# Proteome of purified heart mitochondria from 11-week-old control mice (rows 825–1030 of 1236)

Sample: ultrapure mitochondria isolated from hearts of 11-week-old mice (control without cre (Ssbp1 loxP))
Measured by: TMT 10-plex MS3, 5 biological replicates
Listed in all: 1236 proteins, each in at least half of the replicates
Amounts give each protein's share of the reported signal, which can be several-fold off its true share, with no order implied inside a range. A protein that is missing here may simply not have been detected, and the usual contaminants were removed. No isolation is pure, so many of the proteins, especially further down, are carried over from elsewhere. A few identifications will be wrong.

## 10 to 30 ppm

| symbol | protein | annotated in |
| --- | --- | --- |
| Acsl6 | Long-chain-fatty-acid--CoA ligase 6 | mitochondrion and peroxisome |
| Acyp1 | Acylphosphatase-1 |  |
| Akap7 | A-kinase anchor protein 7 isoform gamma | nucleus and cytoplasm |
| Aldh7a1 | Alpha-aminoadipic semialdehyde dehydrogenase | cytoplasm and cytosol |
| Aldh9a1 | 4-trimethylaminobutyraldehyde dehydrogenase | cytoplasm and cytosol |
| Anxa11 | Annexin A11 | cytoplasm and melanosome |
| Apoa2 | Apolipoprotein A-II | secreted |
| Apoe | Apolipoprotein E | secreted and extracellular space |
| Asph | Aspartyl/asparaginyl beta-hydroxylase | endoplasmic reticulum and sarcoplasmic reticulum membrane |
| Atic | Bifunctional purine biosynthesis protein ATIC | cytoplasm and cytosol |
| Bag3 | BAG family molecular chaperone regulator 3 | nucleus and cytoplasm |
| Bax | Apoptosis regulator BAX | mitochondrion and cytoplasm |
| Bnip3 | BCL2/adenovirus E1B 19 kDa protein-interacting protein 3 | mitochondrion |
| Bsg | Basigin | cell membrane and photoreceptor inner segment |
| Calm3/Calm2/Calm1 | Calmodulin-3 | cytoplasm and cytoskeleton |
| Canx | Calnexin | endoplasmic reticulum and mitochondrion |
| Casq2 | Calsequestrin-2 | sarcoplasmic reticulum lumen |
| Cast | Calpastatin |  |
| Cat | Catalase | peroxisome |
| Ckmt1 | Creatine kinase U-type, mitochondrial | mitochondrion |
| COA4 | Cytochrome c oxidase assembly factor 4 homolog, mitochondrial | mitochondrion |
| Coq4 | Ubiquinone biosynthesis protein COQ4 homolog, mitochondrial | mitochondrion |
| Cox17 | Cytochrome c oxidase copper chaperone | mitochondrion and cytoplasm |
| Cryz | Quinone oxidoreductase | cytoplasm |
| Dars2 | Aspartate--tRNA ligase, mitochondrial | mitochondrion |
| Dctn2 | Dynactin subunit 2 | cytoplasm and cytoskeleton |
| Dguok | Deoxyguanosine kinase, mitochondrial | mitochondrion and cytoplasm |
| Dhrs7b | Dehydrogenase/reductase SDR family member 7B | endoplasmic reticulum |
| Dnpep | Aspartyl aminopeptidase | cytoplasm |
| Dsp | Desmoplakin | cell junction and desmosome |
| Eef2 | Elongation factor 2 | cytoplasm and nucleus |
| Ftl1 | Ferritin light chain 1 | cytoplasm and cytoplasmic vesicle |
| Gfer | FAD-linked sulfhydryl oxidase ALR | mitochondrion |
| Ghitm | Growth hormone-inducible transmembrane protein | mitochondrion |
| Gja1 | Gap junction alpha-1 protein | cell membrane and cell junction |
| Glg1 | Golgi apparatus protein 1 | cell membrane and Golgi |
| Gls | Glutaminase kidney isoform, mitochondrial | mitochondrion and cytoplasm |
| Gpd1l | Glycerol-3-phosphate dehydrogenase 1-like protein | cytoplasm |
| Gtpbp3 | 5-taurinomethyluridine-[tRNA] synthase subunit GTPB3, mitochondrial | mitochondrion |
| Gtpbp8 | GTP-binding protein 8 |  |
| Guf1 | Translation factor Guf1, mitochondrial | mitochondrion |
| Guk1 | Guanylate kinase | photoreceptor inner segment and cytoplasm |
| Hrc | Histidine rich calcium binding protein |  |
| Hspg2 | Basement membrane-specific heparan sulfate proteoglycan core protein | secreted and extracellular space |
| Hyou1 | Hypoxia up-regulated protein 1 | endoplasmic reticulum |
| Immp1l | Mitochondrial inner membrane protease subunit 1 | mitochondrion |
| Immp2l | Mitochondrial inner membrane protease subunit 2 | mitochondrion |
| Irgm1 | Immunity-related GTPase family M protein 1 | Golgi and cell membrane |
| Jakmip3 | Janus kinase and microtubule-interacting protein 3 | Golgi |
| Lama2 | Laminin subunit alpha-2 | secreted and extracellular space |
| Lmnb1 | Lamin-B1 | nucleus |
| Lyrm1 | LYR motif-containing protein 1 |  |
| Maip1 | m-AAA protease-interacting protein 1, mitochondrial | mitochondrion |
| Map2k1 | Dual specificity mitogen-activated protein kinase kinase 1 | cytoplasm and cytoskeleton |
| Mapre2 | Microtubule-associated protein RP/EB family member 2 | cytoplasm and cytoskeleton |
| Marchf5 | E3 ubiquitin-protein ligase MARCHF5 | mitochondrion and endoplasmic reticulum |
| Mcl1 | Induced myeloid leukemia cell differentiation protein Mcl-1 homolog | membrane and cytoplasm |
| Mettl15 | 12S rRNA N(4)-cytidine methyltransferase METTL15 | mitochondrion |
| Mfn1 | Mitofusin-1 | mitochondrion |
| Micu2 | Calcium uptake protein 2, mitochondrial | mitochondrion |
| Mipep | Mitochondrial intermediate peptidase | mitochondrion |
| Mpc1 | Mitochondrial pyruvate carrier 1 | mitochondrion |
| Mrm1 | rRNA methyltransferase 1, mitochondrial | mitochondrion |
| Mrm2 | rRNA methyltransferase 2, mitochondrial | mitochondrion |
| Mrps33 | Small ribosomal subunit protein mS33 | mitochondrion |
| Mtch1 | Mitochondrial carrier homolog 1 | mitochondrion |
| Mtrf1 | Peptide chain release factor 1, mitochondrial | mitochondrion |
| Mtx3 | Metaxin |  |
| Myh7 | Myosin-7 | cytoplasm and myofibril |
| Nap1l4/Nap1l1 | Nucleosome assembly protein 1-like 4 | nucleus and cytoplasm |
| Napg | Gamma-soluble NSF attachment protein | membrane and Golgi |
| Ncl | Nucleolin | nucleus and nucleolus |
| Ndufaf8 | NADH dehydrogenase [ubiquinone] 1 alpha subcomplex assembly factor 8 | mitochondrion |
| Nid1 | Nidogen-1 | secreted and extracellular space |
| Nme6 | Nucleoside diphosphate kinase 6 |  |
| Nmt1 | Glycylpeptide N-tetradecanoyltransferase 1 | cytoplasm and cytosol |
| Npepps | Puromycin-sensitive aminopeptidase | cytoplasm and cytosol |
| Obscn | Obscurin | cytoplasm and myofibril |
| Opa3 | Optic atrophy 3 protein homolog | mitochondrion |
| P33monox | Putative monooxygenase p33MONOX | cytoplasm |
| Pcbp1 | Poly(rC)-binding protein 1 | nucleus and cytoplasm |
| Pck2 | Phosphoenolpyruvate carboxykinase [GTP], mitochondrial | mitochondrion |
| Pdia6 | Protein disulfide-isomerase A6 | endoplasmic reticulum and cell membrane |
| Plgrkt | Plasminogen receptor (KT) | cell membrane |
| Ppib | Peptidyl-prolyl cis-trans isomerase B | endoplasmic reticulum and melanosome |
| Ppp1r12b | Protein phosphatase 1 regulatory subunit 12B | cytoplasm and cytoskeleton |
| Pus1 | Pseudouridylate synthase 1 homolog | nucleus and cytoplasm |
| Pycr2 | Pyrroline-5-carboxylate reductase 2 | cytoplasm and mitochondrion |
| Q9CRC3 | UPF0235 protein C15orf40 homolog |  |
| Rab21 | Ras-related protein Rab-21 | endoplasmic reticulum and Golgi |
| Rab5c | Ras-related protein Rab-5C | cell membrane and early endosome membrane |
| Rab6a | Ras-related protein Rab-6A | Golgi and cytoplasmic vesicle |
| Rbpms | RNA-binding protein with multiple splicing | nucleus and cytoplasm |
| Rdh14 | Retinol dehydrogenase 14 |  |
| Rhog | Rho-related GTP-binding protein RhoG | cell membrane |
| Rhot1 | Mitochondrial Rho GTPase 1 | mitochondrion |
| Rhot2 | Mitochondrial Rho GTPase 2 | mitochondrion |
| Rmdn3 | Regulator of microtubule dynamics protein 3 | mitochondrion and cytoplasm |
| Rpl29 | Large ribosomal subunit protein eL29 | cytoplasm |
| Rpl31 | Large ribosomal subunit protein eL31 | cytoplasm |
| Rpl6 | Large ribosomal subunit protein eL6 | cytoplasm and cytosol |
| Rps14 | Small ribosomal subunit protein uS11 | cytoplasm and nucleus |
| Rps25 | Small ribosomal subunit protein eS25 | cytoplasm |
| Rps7 | Small ribosomal subunit protein eS7 | cytoplasm and cytoskeleton |
| Rps8 | Small ribosomal subunit protein eS8 | cytoplasm and membrane |
| Sirt4 | NAD-dependent protein lipoamidase sirtuin-4, mitochondrial | mitochondrion |
| Snd1 | Staphylococcal nuclease domain-containing protein 1 | cytoplasm and nucleus |
| Srl | Sarcalumenin | sarcoplasmic reticulum lumen and sarcoplasmic reticulum membrane |
| Tagln | Transgelin | cytoplasm |
| Tamm41 | Phosphatidate cytidylyltransferase, mitochondrial | mitochondrion |
| Tf | Serotransferrin | secreted |
| Tfb1m | Dimethyladenosine transferase 1, mitochondrial | mitochondrion |
| Thbs1 | Thrombospondin-1 | secreted and cell surface |
| Thnsl1 | Threonine synthase-like 1 |  |
| Timm17b | Mitochondrial import inner membrane translocase subunit Tim17-B | mitochondrion |
| Tmem126a | Transmembrane protein 126A | mitochondrion |
| Tomm7 | Mitochondrial import receptor subunit TOM7 homolog | mitochondrion |
| Twnk | Twinkle mtDNA helicase | mitochondrion |
| Uba52/Rps27a/Ubb/… | Ubiquitin-ribosomal protein eL40 fusion protein | cytoplasm and nucleus |
| Uqcc3 | Ubiquinol-cytochrome-c reductase complex assembly factor 3 | mitochondrion |
| Xirp1 | Xin actin-binding repeat-containing protein 1 | cell junction and adherens junction |

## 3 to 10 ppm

| gene | description | annotated in |
| --- | --- | --- |
| A0A087WQH8 |  |  |
| Actn4 | Alpha-actinin-4 | nucleus and cytoplasm |
| Akr1a1 | Aldo-keto reductase family 1 member A1 | cytoplasm and cytosol |
| Angptl2 | Angiopoietin-related protein 2 | secreted |
| Anxa6 | Annexin A6 | cytoplasm and melanosome |
| Anxa7 | Annexin A7 |  |
| Cct2 | T-complex protein 1 subunit beta | cytoplasm |
| Cdc42 | Cell division control protein 42 homolog | cell membrane and midbody |
| Chchd4 | Mitochondrial intermembrane space import and assembly protein 40 | mitochondrion |
| Coa8 | Cytochrome c oxidase assembly factor 8 | mitochondrion |
| Col6a3 | Collagen, type VI, alpha 3 |  |
| Coro1a | Coronin-1A | cytoplasm and cytoskeleton |
| Ctsd | Cathepsin D | lysosome and melanosome |
| Cyp27a1 | Sterol 26-hydroxylase, mitochondrial | mitochondrion |
| Dhrs1 | Dehydrogenase/reductase SDR family member 1 | endoplasmic reticulum |
| Dmd | Dystrophin | cell membrane and sarcolemma |
| Echdc1 | Ethylmalonyl-CoA decarboxylase | cytoplasm and cytosol |
| Ehd1 | EH domain-containing protein 1 | recycling endosome membrane and early endosome membrane |
| Eif4a1/Eif4a2/Eif4a3 | Eukaryotic initiation factor 4A-I | cytoplasm and perinuclear region |
| Ezr | Ezrin | apical cell membrane and cell projection |
| Fau | Ubiquitin-like FUBI-ribosomal protein eS30 fusion protein | nucleus and cytoplasm |
| Flnc | Filamin-C | cytoplasm and membrane |
| Gcat | 2-amino-3-ketobutyrate coenzyme A ligase, mitochondrial | mitochondrion and nucleus |
| Gm55359 | Predicted gene, 55359 |  |
| Gnai2/Gnat1/Gnai3/… | Guanine nucleotide-binding protein G(i) subunit alpha-2 | cytoplasm and cytoskeleton |
| Gpt2 | Alanine aminotransferase 2 |  |
| Gstm1 | Glutathione S-transferase Mu 1 | cytoplasm |
| Gtpbp6 | Putative GTP-binding protein 6 |  |
| Gyg1 | Glycogenin-1 | cytoplasm and nucleus |
| Hddc2 | 5'-deoxynucleotidase HDDC2 |  |
| Hdhd2 | Haloacid dehalogenase-like hydrolase domain-containing protein 2 |  |
| Hdlbp | Vigilin | cytoplasm and nucleus |
| Hnrnpk | Heterogeneous nuclear ribonucleoprotein K | cytoplasm and nucleus |
| Hpdl | 4-hydroxyphenylpyruvate dioxygenase-like protein | mitochondrion |
| Kifc3 | Kinesin-like protein KIFC3 | cytoplasm and cytoskeleton |
| Lamb2 | Laminin subunit beta-2 | secreted and extracellular space |
| Lasp1 | LIM and SH3 domain protein 1 | cytoplasm and cell cortex |
| Lmo7 | LIM domain only 7 |  |
| Mrpl35 | Large ribosomal subunit protein bL35m | mitochondrion |
| Mtdh | Protein LYRIC | endoplasmic reticulum and nucleus |
| Mtfr1 | Mitochondrial fission regulator 1 | mitochondrion |
| Noa1 | Nitric oxide-associated protein 1 | mitochondrion |
| Ntpcr | Cancer-related nucleoside-triphosphatase homolog |  |
| Nudt13 | NAD(P)H pyrophosphatase NUDT13, mitochondrial | mitochondrion |
| Pdp2 | [Pyruvate dehydrogenase [acetyl-transferring]]-phosphatase 2, mitochondrial | mitochondrion |
| Pdss2 | All trans-polyprenyl-diphosphate synthase PDSS2 | mitochondrion |
| Pebp1 | Phosphatidylethanolamine-binding protein 1 | cytoplasm |
| Pecr | Peroxisomal trans-2-enoyl-CoA reductase | peroxisome |
| Pgls | 6-phosphogluconolactonase | cytoplasm |
| Pgs1 | CDP-diacylglycerol--glycerol-3-phosphate 3-phosphatidyltransferase, mitochondrial | mitochondrion |
| Plin5 | Perilipin-5 | lipid droplet and cytoplasm |
| Pnkd | Paroxysmal nonkinesiogenic dyskinesia |  |
| Polrmt | DNA-directed RNA polymerase, mitochondrial | mitochondrion |
| Prelp | Prolargin | secreted and extracellular space |
| Prkcsh | Glucosidase 2 subunit beta | endoplasmic reticulum |
| Psap | Prosaposin | secreted and lysosome |
| Rab14 | Ras-related protein Rab-14 | recycling endosome and early endosome membrane |
| Rab8a | Ras-related protein Rab-8A | cell membrane and Golgi |
| Ralb/Rala | Ras-related protein Ral-B | cell membrane and midbody |
| Rpia | Ribose-5-phosphate isomerase |  |
| Rpl28 | Large ribosomal subunit protein eL28 | cytoplasm |
| Rpl3 | Large ribosomal subunit protein uL3 | nucleus and nucleolus |
| Rpl36a | Large ribosomal subunit protein eL42 | cytoplasm |
| Rplp0 | Large ribosomal subunit protein uL10 | nucleus and cytoplasm |
| Rps16 | Small ribosomal subunit protein uS9 | cytoplasm and nucleus |
| Rps23 | Small ribosomal subunit protein uS12 | cytoplasm and cytosol |
| Rpusd3 | Mitochondrial mRNA pseudouridine synthase Rpusd3 | mitochondrion |
| Rpusd4 | Pseudouridylate synthase RPUSD4, mitochondrial | mitochondrion and nucleus |
| Sdhc | Succinate dehydrogenase cytochrome b560 subunit, mitochondrial | mitochondrion |
| Selenoo | Protein adenylyltransferase SelO, mitochondrial | mitochondrion |
| Septin7 | Septin-7 | cytoplasm and chromosome |
| Serbp1 | SERPINE1 mRNA-binding protein 1 | cytoplasm and nucleus |
| Serpina1c/Serpina1a | Alpha-1-antitrypsin 1-3 | secreted |
| Serpina3k | Serine (or cysteine) peptidase inhibitor, clade A, member 3K |  |
| Snap29 | Synaptosomal-associated protein 29 | cytoplasm and Golgi |
| Spart | Spartin | cytoplasm and midbody |
| Speg | Striated muscle-specific serine/threonine-protein kinase | nucleus |
| Stbd1 | Starch-binding domain-containing protein 1 | preautophagosomal structure membrane and endoplasmic reticulum |
| Tefm | Transcription elongation factor, mitochondrial | mitochondrion |
| Timm22 | Mitochondrial import inner membrane translocase subunit Tim22 | mitochondrion |
| Tkt | Transketolase |  |
| Tnnc1 | Troponin C, slow skeletal and cardiac muscles |  |
| Trmt112 | Multifunctional methyltransferase subunit TRM112-like protein | nucleus and nucleoplasm |
| Tubb4b/Tubb4a | Tubulin beta-4B chain | cytoplasm and cytoskeleton |
| Txndc5 | Thioredoxin domain-containing protein 5 | endoplasmic reticulum |